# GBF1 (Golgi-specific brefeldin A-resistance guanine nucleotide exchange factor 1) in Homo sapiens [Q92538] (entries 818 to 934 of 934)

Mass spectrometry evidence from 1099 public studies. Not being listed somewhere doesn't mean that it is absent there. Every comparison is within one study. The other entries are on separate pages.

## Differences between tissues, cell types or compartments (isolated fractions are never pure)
- Homo sapiens | hepatic stellate cells vs hepatocytes | 2.6-fold higher (n=3)
- Homo sapiens | HUVECs vs iPSCs | 1.9-fold higher (n=3)
- extracellular vesicles from conditioned medium of human Jurkat cells | 100,000 g pellet vs 10,000 g pellet | 1.5-fold lower (n=3)
- Homo sapiens | liver sinusoidal endothelial cells vs hepatocytes | 1.8-fold higher (n=3)
- human neural stem cells | nucleus vs whole cell input | 3.6-fold lower (n=4)
- human neural stem cells | nucleus vs cytosol | 4.5-fold lower (n=4)
- Homo sapiens | RKO cells vs iPSCs | 1.6-fold higher (n=3)
- Homo sapiens cell surface | RS4;11 B-ALL cells vs EBV B lymphoblastoid cells | 4.4-fold lower (n=3)
- Homo sapiens skeletal muscle | type II vs type I fibers, before training | 2.7-fold higher (n=12)
- Homo sapiens skeletal muscle | type II vs type I fibers, before training | 4.7-fold higher (n=12)
- Homo sapiens trophectoderm stem cells | extracellular vesicles vs whole cell lysate | 1.5-fold lower (n=6)

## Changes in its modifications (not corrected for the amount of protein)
- S1299 phosphorylation (Q92538): human retinal pigment epithelial cells | okadaic acid vs untreated | 1.5-fold lower (n=3)
- S1299 phosphorylation (Q92538): differentiated human SGBS adipocytes at day 12 | 2 µM rosiglitazone vs solvent control | 1.6-fold higher (n=4)
- S1299 phosphorylation (Q92538): human pluripotent stem cells differentiating into cerebral organoids | 4 days vs 0 min of differentiation | 1.3-fold higher (n=4)
- S1299 phosphorylation (Q92538): human pluripotent stem cells differentiating into cerebral organoids | 8 days vs 0 min of differentiation | 1.3-fold higher (n=4)
- S1305 phosphorylation (Q92538): human retinal pigment epithelial cells | okadaic acid vs untreated | 1.8-fold higher (n=3)
- S1312 phosphorylation (Q92538): human OVCAR5 ovarian cancer cells | cisplatin for 24 h vs untreated, V5 control cells | 1.8-fold higher (n=4)
- S1312 phosphorylation (Q92538): human OVCAR5 ovarian cancer cells | cisplatin for 24 h vs untreated, V5-CT45 cells | 3.5-fold higher (n=4)
- S1312 phosphorylation (Q92538): human retinal pigment epithelial cells | okadaic acid vs untreated | 1.4-fold higher (n=3)
- S1312 phosphorylation (Q92538): human RPE1 epithelial cells | DYRK1B-SFB overexpression (doxycycline, 36 h) vs DYRK1B control line | 1.3-fold higher (n=2)
- S1319 phosphorylation (Q92538): human foreskin fibroblast HFF-1 cells | monkeypox virus infection (24 h) vs mock | 1.9-fold lower (n=5)
- S1319 phosphorylation (Q92538): human PANC-1 pancreatic carcinoma cells | vvDD-IL2 vaccinia virus infection vs mock | 1.7-fold lower (n=4)
- S1319 phosphorylation (Q92538): human retinal pigment epithelial cells | okadaic acid vs untreated | 2.2-fold lower (n=3)
- S1319 phosphorylation (Q92538): human pluripotent stem cells differentiating into cerebral organoids | 4 days vs 0 min of differentiation | 1.7-fold higher (n=4)
- S1319 phosphorylation (Q92538): human pluripotent stem cells differentiating into cerebral organoids | 8 days vs 0 min of differentiation | 1.7-fold higher (n=4)
- S1319 phosphorylation (Q92538): human SW837 colorectal cancer cells | MRTX1257 (72 h) vs DMSO | 1.7-fold lower (n=4)
- S1336 phosphorylation (Q92538): human BL-2 Burkitt lymphoma cells | 30 min anti-IgM stimulation vs unstimulated, both with DMSO solvent | 1.7-fold higher (n=2)
- S1345 phosphorylation (Q92538): human ML-1 cells | 10% serum (10 min) vs untreated | 3.1-fold lower (n=4)
- S1345 phosphorylation (Q92538): human retinal pigment epithelial cells | USP7 inhibitor (2 h) vs untreated | 1.5-fold higher (n=3)
- S1345 phosphorylation (Q92538): human retinal pigment epithelial cells | USP7 inhibitor (4 h) vs untreated | 1.6-fold higher (n=2)
- S1345 phosphorylation (Q92538): human retinal pigment epithelial cells | okadaic acid vs untreated | 1.9-fold higher (n=3)
- S1375 phosphorylation (Q92538): human cardiac myocytes (HCM) in culture | 10% serum (10 min) vs untreated | 1.5-fold higher (n=4)
- S1375 phosphorylation (Q92538): human DLD-1 cells | 10% serum (10 min) vs untreated | 15-fold higher (n=4)
- S1375 phosphorylation (Q92538): human HaCaT cells | 10% serum (10 min) vs untreated | 24-fold higher (n=4)
- S1774 phosphorylation (Q92538): human 5637 bladder cancer cells | hypoxia and glucose deprivation vs normoxia and glucose-replete | 2.5-fold lower (n=3)
- S1774 phosphorylation (Q92538): human BL-2 Burkitt lymphoma cells | 30 min anti-IgM stimulation vs unstimulated, both with DMSO solvent | 1.5-fold higher (n=2)
- S1774 phosphorylation (Q92538): human BT-474 cells | 10% serum (10 min) vs untreated | 1.6-fold higher (n=4)
- S1774 phosphorylation (Q92538): human cardiac myocytes (HCM) in culture | 10% serum (10 min) vs untreated | 2.9-fold higher (n=4)
- S1774 phosphorylation (Q92538): human DLD-1 cells | 10% serum (10 min) vs untreated | 1.6-fold higher (n=4)
- S1774 phosphorylation (Q92538): human NCI-H358 lung cancer cells | MRTX1257 (24 h) vs DMSO | 1.7-fold lower (n=4)
- S1774 phosphorylation (Q92538): human HepG2 cells | 10% serum (10 min) vs untreated | 1.5-fold higher (n=4)
- S1774 phosphorylation (Q92538): human Jurkat T cells | activation for 15 min vs unstimulated | 1.9-fold higher (n=3)
- S1774 phosphorylation (Q92538): human Jurkat T cells | activation for 6 h vs unstimulated | 2.4-fold higher (n=3)
- S1774 phosphorylation (Q92538): human PANC-1 pancreatic carcinoma cells | vvDD-IL2 vaccinia virus infection vs mock | 1.4-fold higher (n=4)
- S1774 phosphorylation (Q92538): human skin-derived mast cells cultured from skin | SCF (8 min) vs untreated | 3.8-fold higher (n=3)
- S1774 phosphorylation (Q92538): human skin-derived mast cells cultured from skin | SCF (30 min) vs untreated | 3.8-fold higher (n=3)
- S1774 phosphorylation (Q92538): human skin-derived mast cells cultured from foreskin tissue | SCF (8 min) vs untreated | 3.8-fold higher (n=3)
- S1774 phosphorylation (Q92538): human skin-derived mast cells cultured from foreskin tissue | SCF (30 min) vs untreated | 3.8-fold higher (n=3)
- S1774 phosphorylation (Q92538): human U251 glioblastoma cells | 10 µM ALGERNON (72 h) vs untreated | 1.6-fold higher (n=4)
- S1774 phosphorylation (Q92538): human WM239a melanoma cells stably expressing BRAF V600E | trametinib (1 µM, 2 h) vs DMSO | 3.2-fold lower (n=4)
- S1781 phosphorylation (Q92538): human BL-2 Burkitt lymphoma cells | 30 min anti-IgM stimulation vs unstimulated, both with DMSO solvent | 1.9-fold higher (n=2)
- S1781 phosphorylation (Q92538): human NCI-H358 lung cancer cells | MRTX1257 (24 h) vs DMSO | 1.4-fold lower (n=4)
- S1781 phosphorylation (Q92538): human NCI-H358 lung cancer cells | MRTX1257 (72 h) vs DMSO | 1.4-fold lower (n=4)
- S1781 phosphorylation (Q92538): human HaCaT cells | 10% serum (10 min) vs untreated | 41-fold lower (n=4)
- S1781 phosphorylation (Q92538): human foreskin fibroblast HFF-1 cells | monkeypox virus infection (24 h) vs mock | quantified only in MPXV 24 h (n=5)
- S1781 phosphorylation (Q92538): human OVCAR5 ovarian cancer cells | cisplatin for 24 h vs untreated, V5-CT45 cells | 4-fold higher (n=4)
- S1781 phosphorylation (Q92538): human retinal pigment epithelial cells | USP7 inhibitor (4 h) vs untreated | 1.5-fold lower (n=2)
- S1781 phosphorylation (Q92538): human RPE1 epithelial cells | DYRK1B-SFB overexpression (doxycycline, 36 h) vs DYRK1B control line | 1.4-fold lower (n=2)
- S1781 phosphorylation (Q92538): human RPE-1 retinal pigment epithelial cells | DYRK1A(WT)-SFB overexpression vs parental | 2.4-fold lower (n=4)
- S1781 phosphorylation (Q92538): human RPE-1 retinal pigment epithelial cells | kinase-dead DYRK1A(K188R)-SFB vs wild-type DYRK1A-SFB overexpression | 2.5-fold higher (n=4)
- S1781 phosphorylation (Q92538): human skin-derived mast cells cultured from skin | SCF (30 min) vs untreated | 2.5-fold higher (n=3)
- S1781 phosphorylation (Q92538): human skin-derived mast cells cultured from foreskin tissue | SCF (30 min) vs untreated | 2.5-fold higher (n=3)
- S1781 phosphorylation (Q92538): human WM239a melanoma cells stably expressing BRAF V600E | trametinib (1 µM, 2 h) vs DMSO | 2.1-fold lower (n=4)
- S1782 phosphorylation (Q92538): human RPE-1 retinal pigment epithelial cells | DYRK1A(WT)-SFB overexpression vs parental | 2.5-fold lower (n=4)
- S1782 phosphorylation (Q92538): human RPE-1 retinal pigment epithelial cells | kinase-dead DYRK1A(K188R)-SFB vs wild-type DYRK1A-SFB overexpression | 2.5-fold higher (n=4)
- S1785 phosphorylation (Q92538): human BL-2 Burkitt lymphoma cells | 30 min anti-IgM stimulation vs unstimulated, both with DMSO solvent | 3-fold higher (n=2)
- S1785 phosphorylation (Q92538): human BT-474 cells | 10% serum (10 min) vs untreated | 2.7-fold higher (n=4)
- S1785 phosphorylation (Q92538): human cardiac myocytes (HCM) in culture | 10% serum (10 min) vs untreated | 5.4-fold higher (n=4)
- S1785 phosphorylation (Q92538): human coronary artery endothelial cells in culture | VEGFA (15 min) vs untreated | 4.4-fold higher (n=4)
- S1785 phosphorylation (Q92538): human DLD-1 cells | 10% serum (10 min) vs untreated | 3.3-fold higher (n=4)
- S1785 phosphorylation (Q92538): human NCI-H358 lung cancer cells | MRTX1257 (24 h) vs DMSO | 1.5-fold lower (n=4)
- S1785 phosphorylation (Q92538): human HaCaT cells | 10% serum (10 min) vs untreated | 4-fold higher (n=4)
- S1785 phosphorylation (Q92538): human HepG2 cells | 10% serum (10 min) vs untreated | 1.6-fold higher (n=4)
- S1785 phosphorylation (Q92538): human foreskin fibroblast HFF-1 cells | monkeypox virus infection (24 h) vs mock | quantified only in MPXV 24 h (n=5)
- S1785 phosphorylation (Q92538): human MIA PaCa-2 cells | 10% serum (10 min) vs untreated | 1.7-fold higher (n=4)
- S1785 phosphorylation (Q92538): human ML-1 cells | 10% serum (10 min) vs untreated | 2.8-fold higher (n=4)
- S1785 phosphorylation (Q92538): human MM.1S multiple myeloma cells | z-VAD-FMK added to carfilzomib vs carfilzomib alone | 7.6-fold lower (n=3)
- S1785 phosphorylation (Q92538): human OVCAR5 ovarian cancer cells | cisplatin for 24 h vs untreated, V5 control cells | 3.5-fold higher (n=4)
- S1785 phosphorylation (Q92538): human OVCAR5 ovarian cancer cells | cisplatin for 24 h vs untreated, V5-CT45 cells | 2.7-fold higher (n=4)
- S1785 phosphorylation (Q92538): human retinal pigment epithelial cells | USP7 inhibitor (2 h) vs untreated | 1.3-fold lower (n=3)
- S1785 phosphorylation (Q92538): human retinal pigment epithelial cells | USP7 inhibitor (4 h) vs untreated | 1.6-fold lower (n=2)
- S1785 phosphorylation (Q92538): human retinal pigment epithelial cells | okadaic acid vs untreated | 1.5-fold lower (n=3)
- S1785 phosphorylation (Q92538): human RPE1 epithelial cells | DYRK1B-SFB overexpression (doxycycline, 36 h) vs DYRK1B control line | 1.5-fold lower (n=2)
- S1785 phosphorylation (Q92538): human RPE-1 retinal pigment epithelial cells | DYRK1A(WT)-SFB overexpression vs parental | 2.6-fold lower (n=4)
- S1785 phosphorylation (Q92538): human RPE-1 retinal pigment epithelial cells | kinase-dead DYRK1A(K188R)-SFB vs wild-type DYRK1A-SFB overexpression | 2.9-fold higher (n=4)
- S1785 phosphorylation (Q92538): differentiated human SGBS adipocytes at day 12 vs human SGBS preadipocytes | differentiated adipocytes (solvent) vs preadipocytes | quantified only in preadipocytes (n=4)
- S1785 phosphorylation (Q92538): human skin-derived mast cells cultured from skin | SCF (8 min) vs untreated | 7.1-fold higher (n=3)
- S1785 phosphorylation (Q92538): human skin-derived mast cells cultured from skin | SCF (30 min) vs untreated | 6-fold higher (n=3)
- S1785 phosphorylation (Q92538): human skin-derived mast cells cultured from foreskin tissue | SCF (8 min) vs untreated | 7.1-fold higher (n=3)
- S1785 phosphorylation (Q92538): human skin-derived mast cells cultured from foreskin tissue | SCF (30 min) vs untreated | 6-fold higher (n=3)
- S1785 phosphorylation (Q92538): human SW837 colorectal cancer cells | MRTX1257 (72 h) vs DMSO | 1.3-fold higher (n=4)
- S1785 phosphorylation (Q92538): human U251 glioblastoma cells | 10 µM ALGERNON (72 h) vs untreated | 1.6-fold higher (n=4)
- S1790 phosphorylation (Q92538): human cardiac myocytes (HCM) in culture | 10% serum (10 min) vs untreated | 1.9-fold higher (n=4)
- S1790 phosphorylation (Q92538): human PANC-1 pancreatic carcinoma cells | vvDD-IL2 vaccinia virus infection vs mock | 1.6-fold lower (n=4)
- S1790 phosphorylation (Q92538): human retinal pigment epithelial cells | USP7 inhibitor (2 h) vs untreated | 1.3-fold lower (n=3)
- S1790 phosphorylation (Q92538): human retinal pigment epithelial cells | USP7 inhibitor (4 h) vs untreated | 1.3-fold lower (n=2)
- S1790 phosphorylation (Q92538): human retinal pigment epithelial cells | okadaic acid vs untreated | 1.4-fold lower (n=3)
- S1790 phosphorylation (Q92538): human RPE-1 retinal pigment epithelial cells | DYRK1A(WT)-SFB overexpression vs parental | 2.3-fold lower (n=4)
- S1790 phosphorylation (Q92538): human RPE-1 retinal pigment epithelial cells | kinase-dead DYRK1A(K188R)-SFB vs wild-type DYRK1A-SFB overexpression | 2.4-fold higher (n=4)
- S1790 phosphorylation (Q92538): human pluripotent stem cells differentiating into cerebral organoids | 4 days vs 0 min of differentiation | 1.7-fold higher (n=4)
- S1790 phosphorylation (Q92538): human pluripotent stem cells differentiating into cerebral organoids | 8 days vs 0 min of differentiation | 1.9-fold higher (n=4)
- S1790 phosphorylation (Q92538): human U2OS cells | roscovitine (10 µM, 48 h) vs DMSO | 1.4-fold lower (n=3)
- S370 phosphorylation (Q92538): differentiated human SGBS adipocytes at day 12 | 2 µM rosiglitazone vs solvent control | 3-fold higher (n=4)
- S372 phosphorylation (Q92538): differentiated human SGBS adipocytes at day 12 | 2 µM rosiglitazone vs solvent control | 2.6-fold higher (n=4)
- S600 phosphorylation (Q92538): human DLD-1 cells | 10% serum (10 min) vs untreated | 2.8-fold higher (n=4)
- S600 and/or T602 phosphorylation (Q92538): human skin-derived mast cells cultured from skin | SCF (8 min) vs untreated | quantified only in SCF 8 min (n=3)
- S600 and/or T602 phosphorylation (Q92538): human skin-derived mast cells cultured from foreskin tissue | SCF (8 min) vs untreated | quantified only in SCF 8 min (n=3)
- S663 phosphorylation (Q92538): human RPE-1 retinal pigment epithelial cells | kinase-dead DYRK1A(K188R)-SFB vs wild-type DYRK1A-SFB overexpression | 1.3-fold lower (n=4)
- S663 phosphorylation (Q92538): differentiated human SGBS adipocytes at day 12 | 2 µM rosiglitazone vs solvent control | 2.9-fold higher (n=4)
- S992 phosphorylation (Q92538): human HaCaT cells | 10% serum (10 min) vs untreated | 16-fold lower (n=4)
- T1338 phosphorylation (Q92538): human Jurkat T cells | activation for 6 h vs unstimulated | 4.7-fold lower (n=3)
- T1338 phosphorylation (Q92538): human MIA PaCa-2 cells | 10% serum (10 min) vs untreated | 1.9-fold higher (n=4)
- T1338 phosphorylation (Q92538): human retinal pigment epithelial cells | USP7 inhibitor (4 h) vs untreated | 1.4-fold higher (n=2)
- T1338 phosphorylation (Q92538): human retinal pigment epithelial cells | okadaic acid vs untreated | 1.7-fold higher (n=3)
- Y206 phosphotyrosine (Q92538): human TMD8 lymphoma cells expressing BTK | BTK L528W vs wild-type BTK, both DMSO-treated | 1.5-fold lower (n=2)
- Y206 phosphotyrosine (Q92538): human TMD8 lymphoma cells expressing BTK | pirtobrutinib vs DMSO in wild-type BTK cells | 1.9-fold lower (n=2)
- Y206 phosphotyrosine (Q92538): human TMD8 lymphoma cells expressing BTK | pirtobrutinib vs DMSO in BTK L528W cells | 2.4-fold lower (n=3)